## PLEOSDRAFT_1045574 Peptidase S28, Pleurotus ostreatus

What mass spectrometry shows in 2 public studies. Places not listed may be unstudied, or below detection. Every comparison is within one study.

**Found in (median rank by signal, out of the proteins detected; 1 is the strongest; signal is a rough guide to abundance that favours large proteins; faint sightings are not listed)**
- cultured cells — rank 980 of 3500 (2 studies, 570 to 1400)

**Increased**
- 70% glucose/30% xylose vs glucose only as carbon source [Pleurotus ostreatus mycelium grown in submerged culture]: 1.6-fold (n=2)

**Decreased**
- xylose only vs glucose only as carbon source [Pleurotus ostreatus mycelium grown in submerged culture]: 2.5-fold (n=2)
- 30% glucose/70% xylose vs glucose only as carbon source [Pleurotus ostreatus mycelium grown in submerged culture]: 1.6-fold (n=2)